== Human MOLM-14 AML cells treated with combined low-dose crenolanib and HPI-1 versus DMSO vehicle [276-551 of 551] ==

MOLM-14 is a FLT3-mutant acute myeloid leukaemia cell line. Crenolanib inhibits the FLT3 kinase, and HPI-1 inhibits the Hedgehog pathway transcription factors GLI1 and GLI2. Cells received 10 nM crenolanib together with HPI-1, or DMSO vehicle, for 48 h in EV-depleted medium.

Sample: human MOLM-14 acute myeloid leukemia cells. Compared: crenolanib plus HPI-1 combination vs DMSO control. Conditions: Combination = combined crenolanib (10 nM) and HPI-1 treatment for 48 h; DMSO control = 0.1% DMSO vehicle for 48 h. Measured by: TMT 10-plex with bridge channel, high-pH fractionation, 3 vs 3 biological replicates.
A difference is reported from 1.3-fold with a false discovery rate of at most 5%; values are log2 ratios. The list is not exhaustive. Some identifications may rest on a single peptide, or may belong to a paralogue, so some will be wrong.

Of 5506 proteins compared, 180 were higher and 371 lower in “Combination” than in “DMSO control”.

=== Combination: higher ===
- DOK2 [O60496]  +0.4, 3/3 agree
- H3C15 [Q71DI3]  +0.4, 3/3 agree
- LEPROT [O15243]  +0.4, 3/3 agree
- NME3 [Q13232]  +0.4, 3/3 agree
- FNBP1 [Q96RU3]  +0.4, 3/3 agree
- GALNS [P34059]  +0.4, 3/3 agree
- CIT [O14578]  +0.4, 3/3 agree
- MECP2 [P51608]  +0.4, 3/3 agree
- ECHS1 [P30084]  +0.4, 3/3 agree
- HADHA [P40939]  +0.4, 3/3 agree
- Mgu [P10746]  +0.4, 3/3 agree
- VDAC3 [Q9Y277]  +0.4, 3/3 agree
- FUCA2 [Q9BTY2]  +0.4, 3/3 agree
- DECR1 [Q16698]  +0.4, 3/3 agree
- PIP4P1 [Q86T03]  +0.4, 3/3 agree
- ECI1 [P42126]  +0.4, 3/3 agree
- MNDA [P41218]  +0.4, 3/3 agree
- MED22 [Q15528]  +0.4, 3/3 agree
- PCTP [Q9UKL6]  +0.4, 3/3 agree
- RAB8B [Q92930]  +0.4, 3/3 agree
- HSD17B8 [Q92506]  +0.4, 3/3 agree
- PRCP [P42785]  +0.4, 3/3 agree
- H6PD [O95479]  +0.4, 3/3 agree
- COQ9 [O75208]  +0.4, 3/3 agree
- BLOC1S2 [Q6QNY1]  +0.4, 3/3 agree
- SELENOF [O60613]  +0.4, 3/3 agree
- ETFDH [Q16134]  +0.4, 3/3 agree
- TDRD7 [Q8NHU6]  +0.4, 3/3 agree
- TOM1 [O60784]  +0.4, 3/3 agree
- UQCC2 [Q9BRT2]  +0.4, 3/3 agree
- ARL8A [Q96BM9]  +0.4, 3/3 agree
- H3-7 [Q5TEC6]  +0.4, 3/3 agree
- ALDH6A1 [Q02252]  +0.4, 3/3 agree
- VDAC2 [P45880]  +0.4, 3/3 agree
- HEXB [P07686]  +0.4, 3/3 agree
- HNRNPH2 [P55795]  +0.4, 3/3 agree
- H1-3 [P16402]  +0.4, 3/3 agree
- N4BP2L1 [Q5TBK1]  +0.4, 3/3 agree
- DLD [P09622]  +0.4, 3/3 agree
- H2AX [P16104]  +0.4, 3/3 agree
- SIK3 [Q9Y2K2]  +0.4, 3/3 agree
- MICOS10 [Q5TGZ0]  +0.4, 3/3 agree
- MTA3 [Q9BTC8]  +0.4, 3/3 agree

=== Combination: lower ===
- IREB2 [P48200]  -0.6, 3/3 agree
- PALM2AKAP2 [Q9Y2D5]  -0.6, 3/3 agree
- CIP2A [Q8TCG1]  -0.6, 3/3 agree
- TSPAN11 [A1L157]  -0.6, 3/3 agree
- PRIM2 [P49643]  -0.6, 3/3 agree
- UBAP2 [Q5T6F2]  -0.6, 3/3 agree
- FBXL17 [Q9UF56]  -0.6, 3/3 agree
- EIF4G1 [Q04637]  -0.6, 3/3 agree
- YBX3 [P16989]  -0.6, 3/3 agree
- DDX21 [Q9NR30]  -0.6, 3/3 agree
- KIFC1 [Q9BW19]  -0.6, 3/3 agree
- IBTK [Q9P2D0]  -0.6, 3/3 agree
- CDC123 [O75794]  -0.6, 3/3 agree
- NEK6 [Q9HC98]  -0.6, 3/3 agree
- PHYH [O14832]  -0.6, 3/3 agree
- ECM1 [Q16610]  -0.6, 3/3 agree
- BAZ1A [Q9NRL2]  -0.6, 3/3 agree
- NUF2 [Q9BZD4]  -0.6, 3/3 agree
- KCTD10 [Q9H3F6]  -0.6, 3/3 agree
- NOL12 [Q9UGY1]  -0.6, 3/3 agree
- POLA1 [P09884]  -0.6, 3/3 agree
- SPART [Q8N0X7]  -0.6, 3/3 agree
- HAT1 [O14929]  -0.6, 3/3 agree
- METTL5 [Q9NRN9]  -0.6, 3/3 agree
- TRMT10A [Q8TBZ6]  -0.6, 3/3 agree
- DDX5 [P17844]  -0.6, 3/3 agree
- FOSL2 [P15408]  -0.6, 3/3 agree
- SLC16A1 [P53985]  -0.6, 3/3 agree
- SATB2 [Q9UPW6]  -0.6, 3/3 agree
- PLAUR [Q03405]  -0.6, 3/3 agree
- GINS1 [Q14691]  -0.6, 3/3 agree
- LIPA [P38571]  -0.6, 3/3 agree
- MAT2A [P31153]  -0.6, 3/3 agree
- ENG [P17813]  -0.6, 3/3 agree
- PANK4 [Q9NVE7]  -0.6, 3/3 agree
- IVNS1ABP [Q9Y6Y0]  -0.5, 3/3 agree
- PUS7L [Q9H0K6]  -0.5, 3/3 agree
- TRIM23 [P36406]  -0.5, 3/3 agree
- ERCC6L [Q2NKX8]  -0.5, 3/3 agree
- NCAPG2 [Q86XI2]  -0.5, 3/3 agree
- SLC4A7 [Q9Y6M7]  -0.5, 3/3 agree
- EIF1 [P41567]  -0.5, 3/3 agree
- IDI1 [Q13907]  -0.5, 3/3 agree
- GPATCH1 [Q9BRR8]  -0.5, 3/3 agree
- ACACA [Q13085]  -0.5, 3/3 agree
- MTFR2 [Q6P444]  -0.5, 3/3 agree
- CASP2 [P42575]  -0.5, 3/3 agree
- FAM50A [Q14320]  -0.5, 3/3 agree
- QRSL1 [Q9H0R6]  -0.5, 3/3 agree
- SLC3A2 [P08195]  -0.5, 3/3 agree
- G3BP2 [Q9UN86]  -0.5, 3/3 agree
- MCM6 [Q14566]  -0.5, 3/3 agree
- RAI1 [Q7Z5J4]  -0.5, 3/3 agree
- KCTD15 [Q96SI1]  -0.5, 3/3 agree
- EIF4H [Q15056]  -0.5, 3/3 agree
- CDKAL1 [Q5VV42]  -0.5, 3/3 agree
- TMF1 [P82094]  -0.5, 3/3 agree
- MMP14 [P50281]  -0.5, 3/3 agree
- CD37 [P11049]  -0.5, 3/3 agree
- ZNF24 [P17028]  -0.5, 3/3 agree
- NCAPD2 [Q15021]  -0.5, 3/3 agree
- LAT2 [Q9GZY6]  -0.5, 3/3 agree
- CLPTM1 [O96005]  -0.5, 3/3 agree
- HIGD2A [Q9BW72]  -0.5, 3/3 agree
- PRMT3 [O60678]  -0.5, 3/3 agree
- CMPK2 [Q5EBM0]  -0.5, 3/3 agree
- YBX1 [P67809]  -0.5, 3/3 agree
- NSD2 [O96028]  -0.5, 3/3 agree
- INF2 [Q27J81]  -0.5, 3/3 agree
- GOLPH3L [Q9H4A5]  -0.5, 3/3 agree
- LDLRAP1 [Q5SW96]  -0.5, 3/3 agree
- YTHDF2 [Q9Y5A9]  -0.5, 3/3 agree
- SERF2 [P84101]  -0.5, 3/3 agree
- LIMA1 [Q9UHB6]  -0.5, 3/3 agree
- ATL2 [Q8NHH9]  -0.5, 3/3 agree
- RECQL4 [O94761]  -0.5, 3/3 agree
- PRRC2C [Q9Y520]  -0.5, 3/3 agree
- FASTKD2 [Q9NYY8]  -0.5, 3/3 agree
- GNE [Q9Y223]  -0.5, 3/3 agree
- CHST11 [Q9NPF2]  -0.5, 3/3 agree
- ATXN2L [Q8WWM7]  -0.5, 3/3 agree
- TRUB1 [Q8WWH5]  -0.5, 3/3 agree
- ITPK1 [Q13572]  -0.5, 3/3 agree
- NUDT4B [A0A024RBG1]  -0.5, 3/3 agree
- UBAP2L [Q14157]  -0.5, 3/3 agree
- ZFP36L2 [P47974]  -0.5, 3/3 agree
- MT1X [P80297]  -0.5, 3/3 agree
- PAG1 [Q9NWQ8]  -0.5, 3/3 agree
- ADI1 [Q9BV57]  -0.5, 3/3 agree
- SMC4 [Q9NTJ3]  -0.5, 3/3 agree
- C1orf52 [Q8N6N3]  -0.5, 3/3 agree
- KIF20A [O95235]  -0.5, 3/3 agree
- NCAPH2 [Q6IBW4]  -0.5, 3/3 agree
- PSAT1 [Q9Y617]  -0.5, 3/3 agree
- SPAG7 [O75391]  -0.5, 3/3 agree
- GPT2 [Q8TD30]  -0.5, 3/3 agree
- AZGP1 [P25311]  -0.5, 3/3 agree
- CDK2 [P24941]  -0.5, 3/3 agree
- DNAJA1 [P31689]  -0.5, 3/3 agree
- CEP97 [Q8IW35]  -0.5, 3/3 agree
- RFX7 [Q2KHR2]  -0.5, 3/3 agree
- SMC2 [O95347]  -0.5, 3/3 agree
- CLN5 [O75503]  -0.5, 3/3 agree
- AK6 [Q9Y3D8]  -0.5, 3/3 agree
- PINX1 [Q96BK5]  -0.5, 3/3 agree
- AFG1L [Q8WV93]  -0.5, 3/3 agree
- GEMIN2 [O14893]  -0.5, 3/3 agree
- MRPS11 [P82912]  -0.5, 3/3 agree
- CLASRP [Q8N2M8]  -0.5, 3/3 agree
- TBC1D1 [Q86TI0]  -0.5, 3/3 agree
- CNST [Q6PJW8]  -0.5, 3/3 agree
- BEND3 [Q5T5X7]  -0.5, 3/3 agree
- DGKE [P52429]  -0.5, 3/3 agree
- MCM2 [P49736]  -0.5, 3/3 agree
- SHKBP1 [Q8TBC3]  -0.5, 3/3 agree
- LIX1L [Q8IVB5]  -0.5, 3/3 agree
- DTNA [Q9Y4J8]  -0.5, 3/3 agree
- IPO8 [O15397]  -0.5, 3/3 agree
- PDLIM2 [Q96JY6]  -0.5, 3/3 agree
- NFKBIE [O00221]  -0.5, 3/3 agree
- SYAP1 [Q96A49]  -0.5, 3/3 agree
- POLE4 [Q9NR33]  -0.4, 3/3 agree
- LYRM7 [Q5U5X0]  -0.4, 3/3 agree
- PMS1 [P54277]  -0.4, 3/3 agree
- FASN [P49327]  -0.4, 3/3 agree
- TSC22D2 [O75157]  -0.4, 3/3 agree
- SETD2 [Q9BYW2]  -0.4, 3/3 agree
- SSNA1 [O43805]  -0.4, 3/3 agree
- NOLC1 [Q14978]  -0.4, 3/3 agree
- CAMSAP1 [Q5T5Y3]  -0.4, 3/3 agree
- CCNC [P24863]  -0.4, 3/3 agree
- ZNF511 [Q8NB15]  -0.4, 3/3 agree
- TEX264 [Q9Y6I9]  -0.4, 3/3 agree
- LTV1 [Q96GA3]  -0.4, 3/3 agree
- ARFRP1 [Q13795]  -0.4, 3/3 agree
- TFAP4 [Q01664]  -0.4, 3/3 agree
- PEA15 [Q15121]  -0.4, 3/3 agree
- OBI1 [Q5W0B1]  -0.4, 3/3 agree
- GFM2 [Q969S9]  -0.4, 3/3 agree
- HPF1 [Q9NWY4]  -0.4, 3/3 agree
- OGFOD1 [Q8N543]  -0.4, 3/3 agree
- MTO1 [Q9Y2Z2]  -0.4, 3/3 agree
- LARP4 [Q71RC2]  -0.4, 3/3 agree
- SESN2 [P58004]  -0.4, 3/3 agree
- SNAP29 [O95721]  -0.4, 3/3 agree
- SLC48A1 [Q6P1K1]  -0.4, 3/3 agree
- EMSY [Q7Z589]  -0.4, 3/3 agree
- CD151 [P48509]  -0.4, 3/3 agree
- PLPPR3 [Q6T4P5]  -0.4, 3/3 agree
- GOLIM4 [O00461]  -0.4, 3/3 agree
- UBE2A [P49459]  -0.4, 3/3 agree
- RPLP2 [P05387]  -0.4, 3/3 agree
- SMARCAD1 [Q9H4L7]  -0.4, 3/3 agree
- ATAD5 [Q96QE3]  -0.4, 3/3 agree
- TRIM13 [O60858]  -0.4, 3/3 agree
- STOM [P27105]  -0.4, 3/3 agree
- CDK5RAP2 [Q96SN8]  -0.4, 3/3 agree
- TXNDC9 [O14530]  -0.4, 3/3 agree
- G3BP1 [Q13283]  -0.4, 3/3 agree
- MRPL41 [Q8IXM3]  -0.4, 3/3 agree
- ITGA4 [P13612]  -0.4, 3/3 agree
- HSPH1 [Q92598]  -0.4, 3/3 agree
- DHX33 [Q9H6R0]  -0.4, 3/3 agree
- CTDSPL2 [Q05D32]  -0.4, 3/3 agree
- MCM4 [P33991]  -0.4, 3/3 agree
- ERAL1 [O75616]  -0.4, 3/3 agree
- ARSD [P51689]  -0.4, 3/3 agree
- PDCL3 [Q9H2J4]  -0.4, 3/3 agree
- DHX30 [Q7L2E3]  -0.4, 3/3 agree
- CCDC59 [Q9P031]  -0.4, 3/3 agree
- ZBTB7A [O95365]  -0.4, 3/3 agree
- INIP [Q9NRY2]  -0.4, 3/3 agree
- DROSHA [Q9NRR4]  -0.4, 3/3 agree
- NCAM1 [P13591]  -0.4, 3/3 agree
- PSME3IP1 [Q9GZU8]  -0.4, 3/3 agree
- NCAPG [Q9BPX3]  -0.4, 3/3 agree
- KIDINS220 [Q9ULH0]  -0.4, 3/3 agree
- UBR7 [Q8N806]  -0.4, 3/3 agree
- NUDCD3 [Q8IVD9]  -0.4, 3/3 agree
- MAFK [O60675]  -0.4, 3/3 agree
- MIEN1 [Q9BRT3]  -0.4, 3/3 agree
- CSF2RA [P15509]  -0.4, 3/3 agree
- SCARB1 [Q8WTV0]  -0.4, 3/3 agree
- ANKRD17 [O75179]  -0.4, 3/3 agree
- TMEM154 [Q6P9G4]  -0.4, 3/3 agree
- FEM1B [Q9UK73]  -0.4, 3/3 agree
- UBE2E1 [P51965]  -0.4, 3/3 agree
- GSE1 [Q14687]  -0.4, 3/3 agree
- WASHC3 [Q9Y3C0]  -0.4, 3/3 agree
- C9orf78 [Q9NZ63]  -0.4, 3/3 agree
- DAXX [Q9UER7]  -0.4, 3/3 agree
- PCM1 [Q15154]  -0.4, 3/3 agree
- CXorf38 [Q8TB03]  -0.4, 3/3 agree
- ING1 [Q9UK53]  -0.4, 3/3 agree
- NUDC [Q9Y266]  -0.4, 3/3 agree
- PYROXD1 [Q8WU10]  -0.4, 3/3 agree
- TXLNA [P40222]  -0.4, 3/3 agree
- SLFN11 [Q7Z7L1]  -0.4, 3/3 agree
- HM13 [Q8TCT9]  -0.4, 3/3 agree
- R3HDM1 [Q15032]  -0.4, 3/3 agree
- RASGRP2 [Q7LDG7]  -0.4, 3/3 agree
- MIEF1 [L0R8F8]  -0.4, 3/3 agree
- LAMP5 [Q9UJQ1]  -0.4, 3/3 agree
- EHMT2 [Q96KQ7]  -0.4, 3/3 agree
- PAPSS1 [O43252]  -0.4, 3/3 agree
- PLCG1 [P19174]  -0.4, 3/3 agree
- CCP110 [O43303]  -0.4, 3/3 agree
- CD48 [P09326]  -0.4, 3/3 agree
- SHPRH [Q149N8]  -0.4, 3/3 agree
- TIMM8B [Q9Y5J9]  -0.4, 3/3 agree
- RIOX2 [Q8IUF8]  -0.4, 3/3 agree
- UQCC5 [Q8WVI0]  -0.4, 3/3 agree
- ISG20L2 [Q9H9L3]  -0.4, 3/3 agree
- MCM3 [P25205]  -0.4, 3/3 agree
- NOL8 [Q76FK4]  -0.4, 3/3 agree
- EIF3A [Q14152]  -0.4, 3/3 agree
- CHMP4A [Q9BY43]  -0.4, 3/3 agree
- TOE1 [Q96GM8]  -0.4, 3/3 agree
- SLC35B2 [Q8TB61]  -0.4, 3/3 agree
- ZNF516 [Q92618]  -0.4, 3/3 agree
- YIPF4 [Q9BSR8]  -0.4, 3/3 agree
- MRPL14 [Q6P1L8]  -0.4, 3/3 agree
- ATP2C1 [P98194]  -0.4, 3/3 agree
- NCDN [Q9UBB6]  -0.4, 3/3 agree
- ABCF2 [Q9UG63]  -0.4, 3/3 agree
- SLC2A3 [P11169]  -0.4, 3/3 agree
- USP32 [Q8NFA0]  -0.4, 3/3 agree
- NECTIN2 [Q92692]  -0.4, 3/3 agree
- UBE2H [P62256]  -0.4, 3/3 agree
- ENSA [O43768]  -0.4, 3/3 agree
- MTM1 [Q13496]  -0.4, 3/3 agree
- ZGPAT [Q8N5A5]  -0.4, 3/3 agree
- DNAJC7 [Q99615]  -0.4, 3/3 agree